**PC P-16:1_18:1**

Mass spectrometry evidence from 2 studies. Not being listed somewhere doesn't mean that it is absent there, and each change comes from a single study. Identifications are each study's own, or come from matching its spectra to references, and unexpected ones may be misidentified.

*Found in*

Abram cells (Canis lupus familiaris) — 1 study
Angus cells (Canis lupus familiaris) — 1 study
Bliley cells (Canis lupus familiaris) — 1 study
C2 cells (Canis lupus familiaris) — 1 study
CML10C2 cells (Canis lupus familiaris) — 1 study
CML6M cells (Canis lupus familiaris) — 1 study
CMT12 cells (Canis lupus familiaris) — 1 study
CMT27 cells (Canis lupus familiaris) — 1 study
CTAC cells (Canis lupus familiaris) — 1 study
Cindy-HSA cells (Canis lupus familiaris) — 1 study
D17 cells (Canis lupus familiaris) — 1 study
DH82 cells (Canis lupus familiaris) — 1 study
Den-HSA cells (Canis lupus familiaris) — 1 study
Gracie cells (Canis lupus familiaris) — 1 study
HMPOS cells (Canis lupus familiaris) — 1 study
Jones cells (Canis lupus familiaris) — 1 study
Kinsey cells (Canis lupus familiaris) — 1 study
McKinley cells (Canis lupus familiaris) — 1 study
OS24 cells (Canis lupus familiaris) — 1 study
OSA8 cells (Canis lupus familiaris) — 1 study
PARKS cells (Canis lupus familiaris) — 1 study
SB cells (Canis lupus familiaris) — 1 study
STSA-1 cells (Canis lupus familiaris) — 1 study
Tyler1 cells (Canis lupus familiaris) — 1 study
Tyler2 cells (Canis lupus familiaris) — 1 study
Yamane cells (Canis lupus familiaris) — 1 study
dedifferentiated liposarcoma cells (Homo sapiens) — 1 study